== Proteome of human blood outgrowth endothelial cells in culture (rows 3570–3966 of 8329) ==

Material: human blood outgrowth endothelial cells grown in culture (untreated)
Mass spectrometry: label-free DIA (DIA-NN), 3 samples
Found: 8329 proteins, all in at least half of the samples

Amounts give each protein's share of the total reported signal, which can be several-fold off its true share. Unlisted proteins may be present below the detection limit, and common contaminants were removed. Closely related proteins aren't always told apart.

PHIP, PH-interacting protein: 22 ppm
RETREG2, Reticulophagy regulator 2: 22 ppm
ARL6IP4, ADP-ribosylation factor-like protein 6-interacting protein 4: 22 ppm
UBR5, E3 ubiquitin-protein ligase UBR5: 22 ppm
PALS2, Protein PALS2: 22 ppm
HID1, Protein HID1: 22 ppm
TRIM4, E3 ubiquitin-protein ligase TRIM4: 22 ppm
MAPK9, Mitogen-activated protein kinase 9: 21 ppm
MMUT, Methylmalonyl-CoA mutase, mitochondrial: 21 ppm
METTL1, tRNA (guanine-N(7)-)-methyltransferase: 21 ppm
VPS33B, Vacuolar protein sorting-associated protein 33B: 21 ppm
AKAP8L, A-kinase anchor protein 8-like: 21 ppm
ARHGEF12, Rho guanine nucleotide exchange factor 12: 21 ppm
HYPK, Huntingtin-interacting protein K: 21 ppm
ERGIC2, Endoplasmic reticulum-Golgi intermediate compartment protein 2: 21 ppm
BACC1, BPTF-associated chromatin complex component 1: 21 ppm
MICALL1, MICAL-like protein 1: 21 ppm
VPS53, Vacuolar protein sorting-associated protein 53 homolog: 21 ppm
RBM42, RNA-binding protein 42: 21 ppm
STK38, Serine/threonine-protein kinase 38: 21 ppm
ALG8, Dolichyl pyrophosphate Glc1Man9GlcNAc2 alpha-1,3-glucosyltransferase: 21 ppm
PRP4K, Serine/threonine-protein kinase PRP4 homolog: 21 ppm
CLDN11, Claudin-11: 21 ppm
DCUN1D3, DCN1-like protein 3: 21 ppm
HDDC3, Guanosine-3',5'-bis(diphosphate) 3'-pyrophosphohydrolase MESH1: 21 ppm
NUDT3, Diphosphoinositol polyphosphate phosphohydrolase 1: 21 ppm
VCPIP1, Deubiquitinating protein VCPIP1: 21 ppm
CFDP1, Craniofacial development protein 1: 21 ppm
MFF, Mitochondrial fission factor: 21 ppm
LTBP3, Latent-transforming growth factor beta-binding protein 3: 21 ppm
CISD1, CDGSH iron-sulfur domain-containing protein 1: 21 ppm
NDUFA11, NADH dehydrogenase [ubiquinone] 1 alpha subcomplex subunit 11: 21 ppm
GLYR1, Cytokine-like nuclear factor N-PAC: 21 ppm
DHRS4L2/DHRS4, Dehydrogenase/reductase SDR family member 4-like 2: 21 ppm
USE1, Vesicle transport protein USE1: 21 ppm
COMMD4, COMM domain-containing protein 4: 21 ppm
KRAS, GTPase KRas: 21 ppm
PLSCR4, Phospholipid scramblase 4: 21 ppm
STK11IP, Serine/threonine-protein kinase 11-interacting protein: 21 ppm
MRPS27, Small ribosomal subunit protein mS27: 21 ppm
LUC7L, Putative RNA-binding protein Luc7-like 1: 21 ppm
GEMIN5, Gem-associated protein 5: 21 ppm
MED15, Mediator of RNA polymerase II transcription subunit 15: 21 ppm
GRK2, Beta-adrenergic receptor kinase 1: 21 ppm
NOL6, Nucleolar protein 6: 21 ppm
GGT5, Glutathione hydrolase 5 proenzyme: 21 ppm
EFNA1, Ephrin-A1: 21 ppm
EIF2D, Eukaryotic translation initiation factor 2D: 21 ppm
SGPL1, Sphingosine-1-phosphate lyase 1: 21 ppm
DCHS1, Protocadherin-16: 21 ppm
LIN7A/LIN7C, Protein lin-7 homolog A: 21 ppm
DKK3, Dickkopf-related protein 3: 21 ppm
DDX47, Probable ATP-dependent RNA helicase DDX47: 21 ppm
CSTF2T, Cleavage stimulation factor subunit 2 tau variant: 21 ppm
NDUFC1, NADH dehydrogenase [ubiquinone] 1 subunit C1, mitochondrial: 21 ppm
FILIP1, Filamin-A-interacting protein 1: 21 ppm
ATP2C1, Calcium-transporting ATPase type 2C member 1: 21 ppm
TBC1D10B, TBC1 domain family member 10B: 21 ppm
ALG11, GDP-Man:Man(3)GlcNAc(2)-PP-Dol alpha-1,2-mannosyltransferase: 21 ppm
IKBKG, NF-kappa-B essential modulator: 21 ppm
PLCG2, 1-phosphatidylinositol 4,5-bisphosphate phosphodiesterase gamma-2: 21 ppm
PTBP3, Polypyrimidine tract-binding protein 3: 21 ppm
GTF2F2, General transcription factor IIF subunit 2: 21 ppm
FBN2, Fibrillin-2: 21 ppm
FBXL18, F-box/LRR-repeat protein 18: 21 ppm
EXOSC8, Exosome complex component RRP43: 21 ppm
KIDINS220, Kinase D-interacting substrate of 220 kDa: 21 ppm
MCM5, DNA replication licensing factor MCM5: 21 ppm
ZC3H14, Zinc finger CCCH domain-containing protein 14: 21 ppm
NELFCD, Negative elongation factor C/D: 21 ppm
FTO, Alpha-ketoglutarate-dependent dioxygenase FTO: 21 ppm
LSM2, U6 snRNA-associated Sm-like protein LSm2: 21 ppm
RPRD1B, Regulation of nuclear pre-mRNA domain-containing protein 1B: 21 ppm
ITSN2, Intersectin-2: 21 ppm
TAF2, Transcription initiation factor TFIID subunit 2: 21 ppm
CUL4A, Cullin-4A: 21 ppm
GNG5, Guanine nucleotide-binding protein G(I)/G(S)/G(O) subunit gamma-5: 21 ppm
CHMP2B, Charged multivesicular body protein 2b: 21 ppm
LARS2, Leucine--tRNA ligase, mitochondrial: 21 ppm
CC2D1A, Coiled-coil and C2 domain-containing protein 1A: 21 ppm
SPHK1, Sphingosine kinase 1: 20 ppm
STAMBP, STAM-binding protein: 20 ppm
ABCC4, ATP-binding cassette sub-family C member 4: 20 ppm
C19orf53, Leydig cell tumor 10 kDa protein homolog: 20 ppm
MRPL49, Large ribosomal subunit protein mL49: 20 ppm
PPP1R11, E3 ubiquitin-protein ligase PPP1R11: 20 ppm
MCM3, DNA replication licensing factor MCM3: 20 ppm
CD99L2, CD99 antigen-like protein 2: 20 ppm
RAB3A, Ras-related protein Rab-3A: 20 ppm
SIN3A, Paired amphipathic helix protein Sin3a: 20 ppm
ARL2BP, ADP-ribosylation factor-like protein 2-binding protein: 20 ppm
MAGED1, Melanoma-associated antigen D1: 20 ppm
FAM114A2, Protein FAM114A2: 20 ppm
NBDY, Negative regulator of P-body association: 20 ppm
AP1S2, AP-1 complex subunit sigma-2: 20 ppm
CRBN, Protein cereblon: 20 ppm
TBC1D24, TBC1 domain family member 24: 20 ppm
SEC14L2, SEC14-like protein 2: 20 ppm
VPS36, Vacuolar protein-sorting-associated protein 36: 20 ppm
ATM, Serine-protein kinase ATM: 20 ppm
DCUN1D1, DCN1-like protein 1: 20 ppm
PUS7, Pseudouridylate synthase 7 homolog: 20 ppm
ACSS2, Acetyl-coenzyme A synthetase, cytoplasmic: 20 ppm
SREK1, Splicing regulatory glutamine/lysine-rich protein 1: 20 ppm
RSRC2, Arginine/serine-rich coiled-coil protein 2: 20 ppm
STX3, Syntaxin-3: 20 ppm
LSG1, Large subunit GTPase 1 homolog: 20 ppm
CCNYL1, Cyclin-Y-like protein 1: 20 ppm
TMEM63B, Mechanosensitive cation channel TMEM63B: 20 ppm
NME7, Nucleoside diphosphate kinase homolog 7: 20 ppm
INPPL1, Phosphatidylinositol 3,4,5-trisphosphate 5-phosphatase 2: 20 ppm
RAB4A, Ras-related protein Rab-4A: 20 ppm
NDUFAF4, NADH dehydrogenase [ubiquinone] 1 alpha subcomplex assembly factor 4: 20 ppm
SGTB, Small glutamine-rich tetratricopeptide repeat-containing protein beta: 20 ppm
SMG9, Nonsense-mediated mRNA decay factor SMG9: 20 ppm
HIVEP2, Transcription factor HIVEP2: 20 ppm
OAS3, 2'-5'-oligoadenylate synthase 3: 20 ppm
SVIP, Small VCP/p97-interacting protein: 20 ppm
IGFBP2, Insulin-like growth factor-binding protein 2: 20 ppm
SHTN1, Shootin-1: 20 ppm
MAGI1, Membrane-associated guanylate kinase, WW and PDZ domain-containing protein 1: 20 ppm
RAP2C, Ras-related protein Rap-2c: 20 ppm
CD40, Tumor necrosis factor receptor superfamily member 5: 20 ppm
STAT2, Signal transducer and activator of transcription 2: 20 ppm
ME3, NADP-dependent malic enzyme, mitochondrial: 20 ppm
MCTP1, Multiple C2 and transmembrane domain-containing protein 1: 20 ppm
SMG8, Nonsense-mediated mRNA decay factor SMG8: 20 ppm
MEPCE, 7SK snRNA methylphosphate capping enzyme: 20 ppm
MAN1B1, Endoplasmic reticulum mannosyl-oligosaccharide 1,2-alpha-mannosidase: 20 ppm
DNASE1L3, Deoxyribonuclease gamma: 20 ppm, detected in 2 of 3
ATP2B1, Plasma membrane calcium-transporting ATPase 1: 20 ppm
PHLDB2, Pleckstrin homology-like domain family B member 2: 20 ppm
MKLN1, Muskelin: 20 ppm
BNIP2, BCL2/adenovirus E1B 19 kDa protein-interacting protein 2: 20 ppm
NOC3L, Nucleolar complex protein 3 homolog: 20 ppm
FOXO1, Forkhead box protein O1: 20 ppm
NEK9, Serine/threonine-protein kinase Nek9: 20 ppm
PXMP2, Peroxisomal membrane protein 2: 20 ppm
GPHN, Gephyrin: 20 ppm
GPD1L, Glycerol-3-phosphate dehydrogenase 1-like protein: 20 ppm
TSPAN3, Tetraspanin-3: 20 ppm
DUSP12, Dual specificity protein phosphatase 12: 20 ppm
MAIP1, m-AAA protease-interacting protein 1, mitochondrial: 20 ppm
GGPS1, Geranylgeranyl pyrophosphate synthase: 20 ppm
HDAC7, Histone deacetylase 7: 20 ppm
SLC38A10, Solute carrier family 38 member 10: 20 ppm
CHD2, Chromodomain-helicase-DNA-binding protein 2: 20 ppm
REPS1, RalBP1-associated Eps domain-containing protein 1: 20 ppm
VPS39, Vam6/Vps39-like protein: 20 ppm
TUBGCP6, Gamma-tubulin complex component 6: 20 ppm
VPS45, Vacuolar protein sorting-associated protein 45: 20 ppm
STAU2, Double-stranded RNA-binding protein Staufen homolog 2: 20 ppm
ABCD1, ATP-binding cassette sub-family D member 1: 20 ppm
GMPR, GMP reductase 1: 20 ppm
ZNF318, Zinc finger protein 318: 20 ppm
UVRAG, UV radiation resistance-associated gene protein: 20 ppm
LYSMD2, LysM and putative peptidoglycan-binding domain-containing protein 2: 20 ppm
THOC1, THO complex subunit 1: 20 ppm
TWSG1, Twisted gastrulation protein homolog 1: 20 ppm
RNF14, E3 ubiquitin-protein ligase RNF14: 20 ppm
POLR1D, DNA-directed RNA polymerases I and III subunit RPAC2: 20 ppm
LEMD3, Inner nuclear membrane protein Man1: 20 ppm
DNAJC2, DnaJ homolog subfamily C member 2: 20 ppm
SNX17, Sorting nexin-17: 20 ppm
PLA2G4C, Cytosolic phospholipase A2 gamma: 20 ppm
IRAK3, Interleukin-1 receptor-associated kinase 3: 20 ppm
MRPL42, Large ribosomal subunit protein mL42: 20 ppm
MRPS18B, Small ribosomal subunit protein mS40: 20 ppm
TBK1, Serine/threonine-protein kinase TBK1: 20 ppm
NCDN, Neurochondrin: 20 ppm
CLASP2, CLIP-associating protein 2: 20 ppm
PGAP6, Post-GPI attachment to proteins factor 6: 20 ppm
BROX, BRO1 domain-containing protein BROX: 20 ppm
MAPK8, Mitogen-activated protein kinase 8: 20 ppm
CAMK2B/CAMK2G, Calcium/calmodulin-dependent protein kinase type II subunit beta: 20 ppm
DENND4C, DENN domain-containing protein 4C: 20 ppm
PIP5K1C, Phosphatidylinositol 4-phosphate 5-kinase type-1 gamma: 20 ppm
RRP36, Ribosomal RNA processing protein 36 homolog: 20 ppm
LARP7, La-related protein 7: 20 ppm
HSPA14, Heat shock 70 kDa protein 14: 20 ppm
UBXN7, UBX domain-containing protein 7: 20 ppm
BORCS6, BLOC-1-related complex subunit 6: 20 ppm
QPCTL, Glutaminyl-peptide cyclotransferase-like protein: 20 ppm
COX20, Cytochrome c oxidase assembly protein COX20, mitochondrial: 20 ppm
QRICH1, Transcriptional regulator QRICH1: 20 ppm
TCAF1, TRPM8 channel-associated factor 1: 20 ppm
CERT1, Ceramide transfer protein: 20 ppm
POLR2G, DNA-directed RNA polymerase II subunit RPB7: 20 ppm
ACBD6, Acyl-CoA-binding domain-containing protein 6: 20 ppm
TFB1M, Dimethyladenosine transferase 1, mitochondrial: 20 ppm
LRBA, Lipopolysaccharide-responsive and beige-like anchor protein: 20 ppm
EEFSEC, Selenocysteine-specific elongation factor: 20 ppm
P4HA3, Prolyl 4-hydroxylase subunit alpha-3: 20 ppm
SYNE3, Nesprin-3: 19 ppm
GID8, Glucose-induced degradation protein 8 homolog: 19 ppm
CNOT10, CCR4-NOT transcription complex subunit 10: 19 ppm
N4BP3, NEDD4-binding protein 3: 19 ppm
CDK2, Cyclin-dependent kinase 2: 19 ppm
ABLIM3, Actin-binding LIM protein 3: 19 ppm
COLEC12, Collectin-12: 19 ppm
FITM2, Acyl-coenzyme A diphosphatase FITM2: 19 ppm
ITFG1, T-cell immunomodulatory protein: 19 ppm
WIPI2, WD repeat domain phosphoinositide-interacting protein 2: 19 ppm
NHERF1, Na(+)/H(+) exchange regulatory cofactor NHE-RF1: 19 ppm
ARHGAP24, Rho GTPase-activating protein 24: 19 ppm
ACY1, Aminoacylase-1: 19 ppm
NDST1, Bifunctional heparan sulfate N-deacetylase/N-sulfotransferase 1: 19 ppm
INPP1, Inositol polyphosphate 1-phosphatase: 19 ppm
ACOT1, Acyl-coenzyme A thioesterase 1: 19 ppm
ZNF622, Cytoplasmic 60S subunit biogenesis factor ZNF622: 19 ppm
SCOC, Short coiled-coil protein: 19 ppm
ARAP1, Arf-GAP with Rho-GAP domain, ANK repeat and PH domain-containing protein 1: 19 ppm
CDC27, Cell division cycle protein 27 homolog: 19 ppm
UBXN6, UBX domain-containing protein 6: 19 ppm
TAP2, Antigen peptide transporter 2: 19 ppm
STARD13, StAR-related lipid transfer protein 13: 19 ppm
PLRG1, Pleiotropic regulator 1: 19 ppm
TCF4, Transcription factor 4: 19 ppm
COASY, Bifunctional coenzyme A synthase: 19 ppm
CCDC134, Coiled-coil domain-containing protein 134: 19 ppm
MECR, Enoyl-[acyl-carrier-protein] reductase, mitochondrial: 19 ppm
PRXL2B, Prostamide/prostaglandin F synthase: 19 ppm
MAP2, Microtubule-associated protein 2: 19 ppm
KDM3B, Lysine-specific demethylase 3B: 19 ppm
ZC3HC1, Zinc finger C3HC-type protein 1: 19 ppm
RBM15, RNA-binding protein 15: 19 ppm
MIDEAS, Mitotic deacetylase-associated SANT domain protein: 19 ppm
ERCC2, General transcription and DNA repair factor IIH helicase subunit XPD: 19 ppm
SLC35E1, Solute carrier family 35 member E1: 19 ppm
TMEM106B, Transmembrane protein 106B: 19 ppm
EXOSC10, Exosome complex component 10: 19 ppm
PYCR3, Pyrroline-5-carboxylate reductase 3: 19 ppm
RDH14, Retinol dehydrogenase 14: 19 ppm
PIGG, GPI ethanolamine phosphate transferase 2, catalytic subunit: 19 ppm
PPP1R13B, Apoptosis-stimulating of p53 protein 1: 19 ppm
UQCR10, Cytochrome b-c1 complex subunit 9: 19 ppm
NIFK, MKI67 FHA domain-interacting nucleolar phosphoprotein: 19 ppm
IFIT5, Interferon-induced protein with tetratricopeptide repeats 5: 19 ppm
PDCL3, Phosducin-like protein 3: 19 ppm
MRPS5, Small ribosomal subunit protein uS5m: 19 ppm
CCND1, G1/S-specific cyclin-D1: 19 ppm
PRRC2A, Protein PRRC2A: 19 ppm
INPP5K, Inositol polyphosphate 5-phosphatase K: 19 ppm
TM6SF1, Transmembrane 6 superfamily member 1: 19 ppm
NFKBIE, NF-kappa-B inhibitor epsilon: 19 ppm
ARHGEF18, Rho guanine nucleotide exchange factor 18: 19 ppm
TMTC3, Protein O-mannosyl-transferase TMTC3: 19 ppm
ARMC8, Armadillo repeat-containing protein 8: 19 ppm
RBM5, RNA-binding protein 5: 19 ppm
INTS5, Integrator complex subunit 5: 19 ppm
SPRYD7, SPRY domain-containing protein 7: 19 ppm
UTP20, Small subunit processome component 20 homolog: 19 ppm
SERINC1, Serine incorporator 1: 19 ppm
LPXN, Leupaxin: 19 ppm
MAP4K5, Mitogen-activated protein kinase kinase kinase kinase 5: 19 ppm
USP24, Ubiquitin carboxyl-terminal hydrolase 24: 19 ppm
EPS8, Epidermal growth factor receptor kinase substrate 8: 19 ppm
ATRN, Attractin: 19 ppm
SARS2, Serine--tRNA ligase, mitochondrial: 19 ppm
LTN1, E3 ubiquitin-protein ligase listerin: 19 ppm
LRSAM1, E3 ubiquitin-protein ligase LRSAM1: 19 ppm
GCLC, Glutamate--cysteine ligase catalytic subunit: 19 ppm
APIP, Methylthioribulose-1-phosphate dehydratase: 19 ppm
CLPB, Mitochondrial disaggregase: 19 ppm
CGNL1, Cingulin-like protein 1: 19 ppm
ZNF579, Zinc finger protein 579: 19 ppm
RBM26, RNA-binding protein 26: 19 ppm
GTF3C5, General transcription factor 3C polypeptide 5: 19 ppm
PRPSAP2, Phosphoribosyl pyrophosphate synthase-associated protein 2: 19 ppm
TFE3, Transcription factor E3: 19 ppm
RIPK1, Receptor-interacting serine/threonine-protein kinase 1: 19 ppm
CDH11, Cadherin-11: 19 ppm
BOK, Bcl-2-related ovarian killer protein: 19 ppm
TCP11L1, T-complex protein 11-like protein 1: 19 ppm
GADD45GIP1, Large ribosomal subunit protein mL64: 19 ppm
SCO2, Protein SCO2 homolog, mitochondrial: 19 ppm
ARMCX1, Armadillo repeat-containing X-linked protein 1: 19 ppm
RECK, Reversion-inducing cysteine-rich protein with Kazal motifs: 19 ppm
FLI1, Friend leukemia integration 1 transcription factor: 19 ppm
NARF, Nuclear prelamin A recognition factor: 19 ppm
THOC6, THO complex subunit 6: 19 ppm
ZMIZ2/ZMIZ1, Zinc finger MIZ domain-containing protein 2: 19 ppm
MVB12A, Multivesicular body subunit 12A: 19 ppm
VMA12, Vacuolar ATPase assembly protein VMA12: 19 ppm
TLE5, TLE family member 5: 19 ppm
MSI2, RNA-binding protein Musashi homolog 2: 19 ppm
MAFF, Transcription factor MafF: 19 ppm
RIPK2, Receptor-interacting serine/threonine-protein kinase 2: 19 ppm
EPHX4, Epoxide hydrolase 4: 19 ppm
CYP20A1, Cytochrome P450 20A1: 19 ppm
PREX1, Phosphatidylinositol 3,4,5-trisphosphate-dependent Rac exchanger 1 protein: 19 ppm
CDH2, Cadherin-2: 18 ppm, detected in 2 of 3
MYO1G/MYO1D, Unconventional myosin-Ig: 18 ppm
PIP4K2B, Phosphatidylinositol 5-phosphate 4-kinase type-2 beta: 18 ppm
CSNK1D/CSNK1E, Casein kinase I isoform delta: 18 ppm
MAK16, Protein MAK16 homolog: 18 ppm
PELO, Protein pelota homolog: 18 ppm
BIRC6, Dual E2 ubiquitin-conjugating enzyme/E3 ubiquitin-protein ligase BIRC6: 18 ppm
RAB34, Ras-related protein Rab-34: 18 ppm
CEACAM1, Cell adhesion molecule CEACAM1: 18 ppm
MRPS12, Small ribosomal subunit protein uS12m: 18 ppm
ANKRD50, Ankyrin repeat domain-containing protein 50: 18 ppm
MCC, Colorectal mutant cancer protein: 18 ppm
PHAX, Phosphorylated adapter RNA export protein: 18 ppm
LAMTOR4, Ragulator complex protein LAMTOR4: 18 ppm
APOL2, Apolipoprotein L2: 18 ppm
PAAF1, Proteasomal ATPase-associated factor 1: 18 ppm
SERPINE2, Glia-derived nexin: 18 ppm
ELMOD2, ELMO domain-containing protein 2: 18 ppm
GGA3, ADP-ribosylation factor-binding protein GGA3: 18 ppm
RAPGEF1, Rap guanine nucleotide exchange factor 1: 18 ppm
AGPAT3, 1-acyl-sn-glycerol-3-phosphate acyltransferase gamma: 18 ppm
TELO2, Telomere length regulation protein TEL2 homolog: 18 ppm
BOD1, Biorientation of chromosomes in cell division protein 1: 18 ppm
CRYZL1, Quinone oxidoreductase-like protein 1: 18 ppm
SUPT6H, Transcription elongation factor SPT6: 18 ppm
PIN4, Peptidyl-prolyl cis-trans isomerase NIMA-interacting 4: 18 ppm
UBE2Q1, Ubiquitin-conjugating enzyme E2 Q1: 18 ppm
UBE3A, Ubiquitin-protein ligase E3A: 18 ppm
COMMD6, COMM domain-containing protein 6: 18 ppm
PTP4A1, Protein tyrosine phosphatase type IVA 1: 18 ppm
SRRM1, Serine/arginine repetitive matrix protein 1: 18 ppm
TBCC, Tubulin-specific chaperone C: 18 ppm
RAB12, Ras-related protein Rab-12: 18 ppm
CWF19L1, CWF19-like protein 1: 18 ppm
NQO2, Ribosyldihydronicotinamide dehydrogenase [quinone]: 18 ppm
EIF1AY/EIF1AX, Eukaryotic translation initiation factor 1A, Y-chromosomal: 18 ppm
TMEM161A, Transmembrane protein 161A: 18 ppm
MYO10, Unconventional myosin-X: 18 ppm
RPAP3, RNA polymerase II-associated protein 3: 18 ppm
PLVAP, Plasmalemma vesicle-associated protein: 18 ppm
TRIO, Triple functional domain protein: 18 ppm
TTI1, TELO2-interacting protein 1 homolog: 18 ppm
CAMLG, Guided entry of tail-anchored proteins factor CAMLG: 18 ppm
FARP1, FERM, ARHGEF and pleckstrin domain-containing protein 1: 18 ppm
FER, Tyrosine-protein kinase Fer: 18 ppm
POLR1A, DNA-directed RNA polymerase I subunit RPA1: 18 ppm
RASA3, Ras GTPase-activating protein 3: 18 ppm
URB1, Nucleolar pre-ribosomal-associated protein 1: 18 ppm
PDGFA, Platelet-derived growth factor subunit A: 18 ppm
FXN, Frataxin, mitochondrial: 18 ppm
MPHOSPH10, U3 small nucleolar ribonucleoprotein protein MPP10: 18 ppm
STC1, Stanniocalcin-1: 18 ppm
MRPL51, Large ribosomal subunit protein mL51: 18 ppm
PARN, Poly(A)-specific ribonuclease PARN: 18 ppm
EIF1, Eukaryotic translation initiation factor 1: 18 ppm
HMGCS1, Hydroxymethylglutaryl-CoA synthase, cytoplasmic: 18 ppm
WDR6, tRNA (34-2'-O)-methyltransferase regulator WDR6: 18 ppm
RAD17, Cell cycle checkpoint protein RAD17: 18 ppm
GOLPH3, Golgi phosphoprotein 3: 18 ppm
AKR1B10, Aldo-keto reductase family 1 member B10: 18 ppm
DCBLD1, Discoidin, CUB and LCCL domain-containing protein 1: 18 ppm
SIRT2, NAD-dependent protein deacetylase sirtuin-2: 18 ppm
SURF6, Surfeit locus protein 6: 18 ppm
SYNE1, Nesprin-1: 18 ppm
CALCOCO2, Calcium-binding and coiled-coil domain-containing protein 2: 18 ppm
ENOSF1, Mitochondrial enolase superfamily member 1: 18 ppm
MRPL2, Large ribosomal subunit protein uL2m: 18 ppm
EMILIN1, EMILIN-1: 18 ppm
TRAPPC8, Trafficking protein particle complex subunit 8: 18 ppm
VPS8, Vacuolar protein sorting-associated protein 8 homolog: 18 ppm
PYGM, Glycogen phosphorylase, muscle form: 18 ppm
ANKS1A, Ankyrin repeat and SAM domain-containing protein 1A: 18 ppm
MXRA7, Matrix-remodeling-associated protein 7: 18 ppm
MAP2K6, Dual specificity mitogen-activated protein kinase kinase 6: 18 ppm
BAD, Bcl2-associated agonist of cell death: 18 ppm
EIF2AK3, Eukaryotic translation initiation factor 2-alpha kinase 3: 18 ppm
STX6, Syntaxin-6: 18 ppm
ZFYVE19, Abscission/NoCut checkpoint regulator: 18 ppm
ABCA3, Phospholipid-transporting ATPase ABCA3: 18 ppm
TRIM26, Tripartite motif-containing protein 26: 18 ppm
TUBGCP4, Gamma-tubulin complex component 4: 18 ppm
SELENOT, Thioredoxin reductase-like selenoprotein T: 18 ppm
TBC1D5, TBC1 domain family member 5: 18 ppm
TCEAL4, Transcription elongation factor A protein-like 4: 18 ppm
ARMC1, Armadillo repeat-containing protein 1: 18 ppm
PANK4, 4'-phosphopantetheine phosphatase: 18 ppm
NELFE, Negative elongation factor E: 18 ppm
MRPS35, Small ribosomal subunit protein mS35: 18 ppm
TVP23B, Golgi apparatus membrane protein TVP23 homolog B: 18 ppm
NOLC1, Nucleolar and coiled-body phosphoprotein 1: 18 ppm
HSPBP1, Hsp70-binding protein 1: 18 ppm
PACS2, Phosphofurin acidic cluster sorting protein 2: 18 ppm
TIMM8B, Mitochondrial import inner membrane translocase subunit Tim8 B: 18 ppm
NDUFAF3, NADH dehydrogenase [ubiquinone] 1 alpha subcomplex assembly factor 3: 18 ppm
COX7A2L, Cytochrome c oxidase subunit 7A2-like, mitochondrial: 18 ppm
BAK1, Bcl-2 homologous antagonist/killer: 18 ppm
RBMS3, RNA-binding motif, single-stranded-interacting protein 3: 18 ppm
ERG28, Ergosterol biosynthetic protein 28 homolog: 18 ppm
GLT8D1, Glycosyltransferase 8 domain-containing protein 1: 18 ppm
GBA2, Non-lysosomal glucosylceramidase: 18 ppm
PPIP5K2, Inositol hexakisphosphate and diphosphoinositol-pentakisphosphate kinase 2: 18 ppm
DLC1, Rho GTPase-activating protein 7: 18 ppm
USP12/USP46, Ubiquitin carboxyl-terminal hydrolase 12: 18 ppm
DHX8, ATP-dependent RNA helicase DHX8: 18 ppm
UTP4, U3 small nucleolar RNA-associated protein 4 homolog: 18 ppm
SHPK, Sedoheptulokinase: 18 ppm